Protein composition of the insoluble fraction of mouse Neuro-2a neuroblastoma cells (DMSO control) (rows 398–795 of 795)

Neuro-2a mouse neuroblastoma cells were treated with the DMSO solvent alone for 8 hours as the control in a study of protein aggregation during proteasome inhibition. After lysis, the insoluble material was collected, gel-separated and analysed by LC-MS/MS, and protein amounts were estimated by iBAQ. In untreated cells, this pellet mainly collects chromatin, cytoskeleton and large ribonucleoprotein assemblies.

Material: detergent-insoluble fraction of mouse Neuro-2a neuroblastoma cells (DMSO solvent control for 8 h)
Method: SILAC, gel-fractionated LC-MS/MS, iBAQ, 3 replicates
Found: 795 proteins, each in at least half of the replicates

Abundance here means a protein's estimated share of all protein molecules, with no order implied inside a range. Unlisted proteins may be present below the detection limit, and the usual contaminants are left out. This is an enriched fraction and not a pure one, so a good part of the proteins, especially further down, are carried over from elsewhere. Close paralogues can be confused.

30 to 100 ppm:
symbol,protein id,usual location
Acat1,Q8QZT1,mitochondrion
Api5,O35841,nucleus and cytoplasm
Aprt,P08030,cytoplasm
Atp5po,Q9DB20,mitochondrion
Atp6v1a,P50516,cytoplasm and cytosol
Atp6v1b2,P62814,apical cell membrane and melanosome
Atp6v1e1,P50518,apical cell membrane and cytoplasmic vesicle
Aurkb,O70126,nucleus and chromosome
Bysl,O54825,cytoplasm and nucleus
Ccar2,Q8VDP4,nucleus and cytoplasm
Cct2,P80314,cytoplasm
Cct3,P80318,cytoplasm
Cct4,P80315,cytoplasm and melanosome
Cct8,P42932,cytoplasm and cytoskeleton
Cdc5l,Q6A068,nucleus and cytoplasm
Cdk1,P11440,nucleus and cytoplasm
Cebpz,P53569,nucleus
Cyc1,Q9D0M3,mitochondrion
Dcaf13,Q6PAC3,nucleus and nucleolus
Ddx27,Q921N6,nucleus and nucleolus
Dkc1,Q9ESX5,nucleus and nucleolus
Dnaja1,P63037,membrane and cytoplasm
Dnaja3,Q99M87,mitochondrion and cytoplasm
Dnttip2,Q8R2M2,nucleus and nucleolus
Eef1d,P57776,nucleus
Efhd2,Q9D8Y0,membrane raft
Emc3,Q99KI3,endoplasmic reticulum
Emd,O08579,nucleus
Etfa,Q99LC5,mitochondrion
Exosc8,Q9D753,cytoplasm and nucleus
Fkbp3,Q62446,nucleus
Fscn1,Q61553,cytoplasm and cytosol
Ftsj3,Q9DBE9,nucleus and nucleolus
Fv4,P10404,virion membrane and cell membrane
Fxr1,Q61584,cytoplasm and cytoplasmic ribonucleoprotein granule
Gnl3,Q8CI11,nucleus and nucleolus
Idh2,P54071,mitochondrion
Idh3a,Q9D6R2,mitochondrion
Ik,Q9Z1M8,nucleus and nucleoplasm
Ing4,Q8C0D7,nucleus
Isy1,Q69ZQ2,nucleus
Khsrp,Q3U0V1,nucleus and cytoplasm
Maged1,Q9QYH6,nucleus and cytoplasm
Mest,Q07646,endoplasmic reticulum
Metap1,Q8BP48,cytoplasm
Ncoa5,Q91W39,nucleus
Nol12,Q8BG17,nucleus and nucleolus
Ntmt1,Q8R2U4,nucleus
Nup43,P59235,chromosome and centromere
Nvl,Q9DBY8,nucleus and nucleolus
Nxf1,Q99JX7,nucleus and nucleoplasm
P4hb,P09103,endoplasmic reticulum and melanosome
Pes1,Q9EQ61,nucleus and nucleolus
Pgam1,Q9DBJ1,
Polr1g,Q76KJ5,nucleus and nucleolus
Ppan,Q91YU8,nucleus and nucleolus
Prdx2,Q61171,cytoplasm
Prdx4,O08807,cytoplasm and endoplasmic reticulum
Psma5,Q9Z2U1,cytoplasm and nucleus
Psmb2,Q9R1P3,cytoplasm and nucleus
Pura,P42669,nucleus
Rad21,Q61550,nucleus and chromosome
Rangap1,P46061,cytoplasm and nucleus
Rbm28,Q8CGC6,nucleus and nucleolus
Rbm34,Q8C5L7,nucleus and nucleolus
Rexo4,Q6PAQ4,nucleus and nucleolus
Rnf2,Q9CQJ4,nucleus and cytoplasm
Rpa1,Q8VEE4,nucleus and pml body
Rpa3,Q9CQ71,nucleus
Rpf1,Q7TND5,nucleus and nucleolus
Rpl3,P27659,nucleus and nucleolus
Rrp8,Q9DB85,nucleus and nucleolus
Serbp1,Q9CY58,cytoplasm and nucleus
Sf3b1,Q99NB9,nucleus
Skp1,Q9WTX5,
Slc25a3,Q8VEM8,mitochondrion
Smarca4,Q3TKT4,nucleus
Smarcb1,Q9Z0H3,nucleus
Smarcc1,P97496,nucleus and cytoplasm
Smc3,Q9CW03,nucleus and chromosome
Smpdl3b,P58242,secreted and cell membrane
Son,Q9QX47,nucleus
Srsf5,O35326,nucleus
Supt16h,Q920B9,nucleus and chromosome
Syf2,Q9D198,nucleus
Tnik/Mink1/Map4k4,P83510,nucleus and cytoplasm
Tpx2,A2APB8,nucleus and cytoplasm
Trim28,Q62318,nucleus
Trim32,Q8CH72,cytoplasm
Uchl1,Q9R0P9,cytoplasm and endoplasmic reticulum
Uqcrq,Q9CQ69,mitochondrion
Utp14a,Q640M1,nucleus and nucleolus
Utp15,Q8C7V3,nucleus and nucleolus
Utp18,Q5SSI6,nucleus and nucleolus
Vat1,Q62465,cytoplasm and mitochondrion
Wdr74,Q8VCG3,nucleus and nucleolus
Zfr,O88532,nucleus and cytoplasm
Znf326,O88291,nucleus

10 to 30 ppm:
symbol,accession,usual location
Aldh18a1,Q9Z110,mitochondrion
Aldoa,P05064,cytoplasm and myofibril
Anp32b,Q9EST5,nucleus
Ap2a2,P17427,cell membrane and membrane
Ap2m1,P84091,cell membrane and membrane
Arl8a/Arl8b,Q8VEH3,late endosome membrane and lysosome
Asns,Q61024,
Ass1,P16460,cytoplasm and cytosol
Atad3a,Q925I1,mitochondrion
Atp5mg,Q9CPQ8,mitochondrion
Bdh1,Q80XN0,mitochondrion
Bop1,P97452,nucleus and nucleolus
C1qbp,O35658,mitochondrion and nucleus
Caprin1,Q60865,cytoplasm and cytoplasmic ribonucleoprotein granule
Cbx8,Q9QXV1,nucleus and chromosome
Cct6a,P80317,cytoplasm
Cct7,P80313,cytoplasm
Cdca5,Q9CPY3,nucleus and chromosome
Chd4/Chd5,Q6PDQ2,nucleus and cytoplasm
Clic1,Q9Z1Q5,nucleus and cytoplasm
Clic4,Q9QYB1,cytoplasm and cytoskeleton
Cltc,Q68FD5,cytoplasmic vesicle membrane and membrane
Cmas,Q99KK2,nucleus
Coil,Q5SU73,nucleus and cajal body
Csnk1a1,Q8BK63,cytoplasm and cytoskeleton
Cttn,Q60598,cytoplasm and cytoskeleton
Cyb5r1,Q9DB73,membrane
Dcakd,Q8BHC4,
Ddx1,Q91VR5,nucleus and cytoplasm
Ddx24,Q9ESV0,cytoplasm and nucleus
Ddx39a,Q8VDW0,nucleus and cytoplasm
Ddx50,Q99MJ9,nucleus and nucleolus
Ddx51,Q6P9R1,nucleus and nucleolus
Ddx54,Q8K4L0,nucleus and nucleolus
Dimt1,Q9D0D4,nucleus and nucleoplasm
Dlat,Q8BMF4,mitochondrion
Dlst,Q9D2G2,mitochondrion and nucleus
Eef2,P58252,cytoplasm and nucleus
Eif3f,Q9DCH4,cytoplasm
Eif3l,Q8QZY1,cytoplasm
Eny2,Q9JIX0,nucleus and nucleoplasm
Erp29,P57759,endoplasmic reticulum and melanosome
Ewsr1,Q61545,nucleus and cytoplasm
Fth1,P09528,cytoplasm and cytoplasmic vesicle
Fubp1,Q91WJ8,nucleus
Gatad2a,Q8CHY6,nucleus and chromosome
Gatad2b,Q8VHR5,nucleus and chromosome
Gnb1,P62874,
Hadha,Q8BMS1,mitochondrion
Hadhb,Q99JY0,mitochondrion and endoplasmic reticulum
Hdgf,P51859,nucleus and cytoplasm
Hsd17b10,O08756,mitochondrion
Hsp90aa1,P07901,nucleus and cytoplasm
Hyou1,Q9JKR6,endoplasmic reticulum
Incenp,Q9WU62,chromosome and centromere
Isg20l2,Q3U1G5,nucleus and nucleolus
Katnal2,Q9D3R6,cytoplasm and cytoskeleton
Kpna1/Kpna6,Q60960,cytoplasm and nucleus
Kpna4,O35343,cytoplasm and nucleus
Lbr,Q3U9G9,nucleus and cytoplasm
Lonp1,Q8CGK3,mitochondrion
Lsm8,Q6ZWM4,nucleus
Mdc1,Q5PSV9,nucleus and chromosome
Me2,Q99KE1,mitochondrion
Mrpl23,O35972,mitochondrion
Mthfd2,P18155,mitochondrion
Myh10,Q61879,cell projection and lamellipodium
Myo1b,P46735,
Nat10,Q8K224,nucleus and nucleolus
Nes,Q6P5H2,
Noc2l,Q9WV70,nucleus and nucleoplasm
Noc3l,Q8VI84,nucleus and nucleolus
Nol6,Q8R5K4,nucleus and nucleolus
Nop9,Q8BMC4,
Nxt2/Nxt1,Q3UNA4,nucleus and cytoplasm
Pdcd11,Q6NS46,nucleus and nucleolus
Pdcd6,P12815,endoplasmic reticulum and cytoplasmic vesicle
Pdha1,P35486,mitochondrion
Pdhb,Q9D051,mitochondrion
Pgk1,P09411,cytoplasm and cytosol
Pkm,P52480,cytoplasm and nucleus
Plec,Q9QXS1,cytoplasm and cytoskeleton
Pmf1,Q9CPV5,nucleus and chromosome
Polr1d,P97304,nucleus and nucleolus
Polr2c,P97760,nucleus
Ppil1,Q9D0W5,nucleus
Ppp2r1a,Q76MZ3,cytoplasm and nucleus
Prdx1,P35700,cytoplasm
Prkacb,P68181,cytoplasm and cell membrane
Prpf6,Q91YR7,nucleus and nucleoplasm
Prpf8,Q99PV0,nucleus
Psat1,Q99K85,
Psma1,Q9R1P4,cytoplasm and nucleus
Psma8/Psma7,Q9CWH6,nucleus
Psmb3,Q9R1P1,cytoplasm and nucleus
Psmb4,P99026,cytoplasm and nucleus
Psmb5,O55234,cytoplasm and nucleus
Psmc5,P62196,cytoplasm and nucleus
Psmc6,P62334,cytoplasm and nucleus
Rab18,P35293,endoplasmic reticulum and Golgi
Rab5c/Rab5b/Rab5a,P35278,cell membrane and early endosome membrane
Rbfox2/Rbfox1/Rbfox3,Q8BP71,nucleus and cytoplasm
Rbm19,Q8R3C6,nucleus and nucleolus
Rcc2,Q8BK67,nucleus and nucleolus
Rdh11,Q9QYF1,endoplasmic reticulum
Rfc2,Q9WUK4,nucleus
Rfc4,Q99J62,nucleus
Rpa2,Q62193,nucleus and pml body
Rpn1,Q91YQ5,endoplasmic reticulum
Rrp1,P56183,nucleus and nucleolus
Rrp1b,Q91YK2,nucleus and nucleolus
Rrp9,Q91WM3,nucleus and nucleolus
Rtcb,Q99LF4,nucleus and cytoplasm
RTRAF,Q9CQE8,nucleus and cytoplasm
Samm50,Q8BGH2,mitochondrion and cytoplasm
Sart1,Q9Z315,nucleus
Sf3b3,Q921M3,nucleus
Sgpl1,Q8R0X7,endoplasmic reticulum
Smarcd3/Smarcd2,Q6P9Z1,nucleus
Smc1a,Q9CU62,nucleus and chromosome
Snrnp200,Q6P4T2,nucleus
Snx3,O70492,early endosome and cytoplasmic vesicle
Srprb,P47758,endoplasmic reticulum
Stip1,Q60864,cytoplasm and nucleus
Suclg2,Q9Z2I8,mitochondrion
Tax1bp1,Q3UKC1,cytoplasm and mitochondrion
Tcof1,O08784,nucleus and nucleolus
Tcp1,P11983,cytoplasm and cytosol
Thoc6,Q5U4D9,nucleus
Tmem201,A2A8U2,nucleus
Top2b,Q64511,nucleus and nucleolus
Tp53bp1,P70399,nucleus and chromosome
Tpi1,P17751,cytoplasm
Tpm1/Tpm2,P58771,cytoplasm and cytoskeleton
Trap1,Q9CQN1,mitochondrion
Tsfm,Q9CZR8,mitochondrion
Tubb2a/Tubb2b,Q7TMM9,cytoplasm and cytoskeleton
Tubb3,Q9ERD7,cytoplasm and cytoskeleton
Tufm,Q8BFR5,mitochondrion
Uqcrc1,Q9CZ13,mitochondrion
Utp3,Q9JI13,nucleus and nucleolus
Vcp,Q01853,cytoplasm and cytosol
Wbp11,Q923D5,nucleus and cytoplasm
Wdr12,Q9JJA4,nucleus and nucleolus
Wdr5,P61965,nucleus
Zc3h11a,Q6NZF1,nucleus
Zc3h14,Q8BJ05,nucleus
Znf512,Q69Z99,nucleus

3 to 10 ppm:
gene,accession,usual location
Acly,Q91V92,cytoplasm and cytosol
Actn1,Q7TPR4,cytoplasm and cytoskeleton
Ahctf1,Q8CJF7,chromosome and centromere
Akap8,Q9DBR0,nucleus and nucleolus
Aldh1l2,Q8K009,mitochondrion
Ap2a1,P17426,cell membrane and membrane
Atic,Q9CWJ9,cytoplasm and cytosol
Atp6v1c1/Atp6v1c2,Q9Z1G3,cytoplasmic vesicle and secretory vesicle
Atxn10,P28658,cytoplasm and perinuclear region
Bag3,Q9JLV1,nucleus and cytoplasm
Brd2,Q7JJ13,nucleus and chromosome
Brd7,O88665,nucleus and chromosome
Canx,P35564,endoplasmic reticulum and mitochondrion
Champ1,Q8K327,nucleus and chromosome
Ckap2,Q3V1H1,cytoplasm and cytoskeleton
Coro1b,Q9WUM3,cytoplasm and cytoskeleton
Cyp51a1,Q8K0C4,endoplasmic reticulum and microsome membrane
Decr1,Q9CQ62,mitochondrion
Dido1,Q8C9B9,cytoplasm and nucleus
Dpysl3/Crmp1,Q62188,cytoplasm and cell projection
Eprs1,Q8CGC7,cytoplasm and cytosol
Ezr/Rdx/Msn,P26040,apical cell membrane and cell projection
Farsb,Q9WUA2,cytoplasm
Fen1,P39749,nucleus and nucleolus
Fh,P97807,mitochondrion and cytoplasm
Gemin8,Q8BHE1,nucleus and gem
Gnas,Q6R0H7,cell membrane and apical cell membrane
Gpi,P06745,cytoplasm and secreted
Grwd1,Q810D6,nucleus and nucleolus
Hax1,O35387,mitochondrion and endoplasmic reticulum
Hk1/Hk2/Hkdc1,P17710,mitochondrion and cytoplasm
Hsph1,Q61699,cytoplasm and nucleus
Igf2bp3,Q9CPN8,nucleus and cytoplasm
Ing5,Q9D8Y8,nucleus and chromosome
Kars1,Q99MN1,cytoplasm and cytosol
Kdm2a,P59997,nucleus and nucleoplasm
Kif20a,P97329,Golgi and cytoplasm
Kif22,Q3V300,nucleus and cytoplasm
Kpna3,O35344,cytoplasm and nucleus
Larp4,Q8BWW4,cytoplasm and stress granule
Lemd2,Q6DVA0,nucleus and cytoplasm
Limch1,Q3UH68,cytoplasm and cytoskeleton
Lin28a,Q8K3Y3,cytoplasm and rough endoplasmic reticulum
Lrpprc,Q6PB66,mitochondrion and nucleus
Lyplal1,Q3UFF7,cytoplasm and cytosol
Mau2,Q9D2X5,nucleus and nucleoplasm
Mrps34,Q9JIK9,mitochondrion
Mta2,Q9R190,nucleus
Mtrex,Q9CZU3,nucleus and nucleoplasm
Nbr1,P97432,cytoplasm and cytoplasmic vesicle
Ndufs3,Q9DCT2,mitochondrion
Nefh,P19246,cytoplasm and cytoskeleton
Nsun2,Q1HFZ0,nucleus and nucleolus
Nudt5,Q9JKX6,nucleus
Nup85,Q8R480,nucleus and nuclear pore complex
Ogdh,Q60597,mitochondrion and nucleus
Pbrm1,Q8BSQ9,nucleus
Pcm1,Q9R0L6,cytoplasm and cytoskeleton
Pds5b,Q4VA53,nucleus
Phc2,Q9QWH1,nucleus
Plod3,Q9R0E1,rough endoplasmic reticulum and endoplasmic reticulum
Plrg1,Q922V4,nucleus
Polr2a,P08775,nucleus and cytoplasm
Por,P37040,endoplasmic reticulum
Ppp1r9b,Q6R891,cytoplasm and cytoskeleton
Prdx6,O08709,cytoplasm and lysosome
Prpf31,Q8CCF0,nucleus and cajal body
Prpf4,Q9DAW6,nucleus
Psma2,P49722,cytoplasm and nucleus
Psma6,Q9QUM9,cytoplasm and nucleus
Psmd11,Q8BG32,
Psmd7,P26516,
Pycr3,Q9DCC4,cytoplasm
Racgap1,Q9WVM1,nucleus and cytoplasm
Rbm25,B2RY56,nucleus and cytoplasm
Rfc3,Q8R323,nucleus
Rrp12,Q6P5B0,nucleus and nucleolus
Safb2,Q80YR5,cytoplasm and nucleus
Saraf,Q8R3Q0,endoplasmic reticulum
Slc25a13,Q9QXX4,mitochondrion
Smarcc2,Q6PDG5,nucleus
Smchd1,Q6P5D8,chromosome
Snd1,Q78PY7,cytoplasm and nucleus
Spout1,Q3UHX9,cytoplasm and cytoskeleton
Sptan1,P16546,cytoplasm and cytoskeleton
Sptbn1,Q62261,cytoplasm and cytoskeleton
Srrm2,Q8BTI8,nucleus
Srrt,Q99MR6,nucleus and nucleoplasm
Tamm41,Q3TUH1,mitochondrion
Terf2,O35144,nucleus and chromosome
Timm44,O35857,mitochondrion
Tpgs1,Q99MS8,cytoplasm and cytoskeleton
Trim24,Q64127,nucleus and cytoplasm
Trip12,G5E870,nucleus and nucleoplasm
U2surp,Q6NV83,nucleus
Ubqln2,Q9QZM0,cytoplasm and nucleus
Usp39,Q3TIX9,nucleus
Utp6,Q8VCY6,nucleus and nucleolus
Wiz,O88286,nucleus
Xrcc5,P27641,nucleus and nucleolus
Xrcc6,P23475,nucleus and chromosome
Ydjc,Q14BV6,
Zeb2,Q9R0G7,nucleus and chromosome
Znf148,Q61624,nucleus

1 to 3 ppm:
gene name,accession,usual location
Agps,Q8C0I1,peroxisome
Baz1a,O88379,nucleus
Baz2a,Q91YE5,nucleus and nucleolus
Coro2b,Q8BH44,cytoplasm and cytoskeleton
Ddx41,Q91VN6,nucleus and cytoplasm
Dnmt1,P13864,nucleus and cytoplasm
Eif3e,P60229,cytoplasm and nucleus
Ephx1,Q9D379,microsome membrane and endoplasmic reticulum
Esyt1,Q3U7R1,endoplasmic reticulum and cell membrane
Exosc10,P56960,cytoplasm and nucleus
Fn1,P11276,secreted and extracellular space
Ganab,Q8BHN3,endoplasmic reticulum and Golgi
Ipo7,Q9EPL8,cytoplasm and nucleus
Iqgap1,Q9JKF1,cell membrane and nucleus
Kdm1a,Q6ZQ88,nucleus and chromosome
Lap3,Q9CPY7,cytoplasm
Ncbp1,Q3UYV9,nucleus and cytoplasm
Nipbl,Q6KCD5,nucleus and chromosome
Nol11,Q8BJW5,nucleus and nucleolus
Nup107,Q8BH74,nucleus and nuclear pore complex
Oxct1,Q9D0K2,mitochondrion
Pck2,Q8BH04,mitochondrion
Pogz,Q8BZH4,nucleus and chromosome
Polr2b,Q8CFI7,nucleus
Ppp1r12a,Q9DBR7,cytoplasm and cytoskeleton
Psmd13,Q9WVJ2,
Psmd2,Q8VDM4,
Psmd3,P14685,
Rai1,Q61818,cytoplasm and nucleus
Ranbp2,Q9ERU9,nucleus and nuclear pore complex
Sdha,Q8K2B3,mitochondrion
Sun1,Q9D666,nucleus and cytoplasmic vesicle
Supt6h,Q62383,nucleus
Tpr,F6ZDS4,nucleus and nuclear pore complex
Uba1,Q02053,cytoplasm and mitochondrion
Vars1,Q9Z1Q9,
Vat1l,Q80TB8,
Xrn2,Q9DBR1,nucleus and nucleolus
Znf638,Q61464,nucleus

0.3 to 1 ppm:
gene,accession,usual location
Cep170,Q6A065,cytoplasm and cytoskeleton
Dst,Q91ZU6,cytoplasm and cytoskeleton
Dync1h1,Q9JHU4,cytoplasm and cytoskeleton
Nup98,Q6PFD9,nucleus and nuclear pore complex
Syne2,Q6ZWQ0,nucleus and sarcoplasmic reticulum membrane
Thoc2,B1AZI6,nucleus and cytoplasm
Tln1,P26039,cell projection and ruffle membrane
Urb1,Q571H0,nucleus and nucleolus

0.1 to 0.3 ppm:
gene,accession,usual location
Utp20,Q5XG71,nucleus and nucleolus